# Salmo salar FKB10 peptidylprolyl isomerase

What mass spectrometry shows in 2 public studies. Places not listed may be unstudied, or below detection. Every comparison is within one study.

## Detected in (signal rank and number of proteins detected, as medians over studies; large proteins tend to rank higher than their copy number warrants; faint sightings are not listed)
- pituitary gland	rank 600 of 9400 (1 study)
- skin mucus	rank 360 of 860 (1 study)
- telencephalon	rank 1300 of 9700 (1 study)
- cerebellum	rank 2000 of 9300 (1 study)
- medulla oblongata	rank 2300 of 9100 (1 study)
- optic tectum	rank 2700 of 9400 (1 study)

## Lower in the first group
- 18 °C vs 14 °C water temperature, in pituitary gland of post-smolt Atlantic salmon: 1.6-fold (n=6)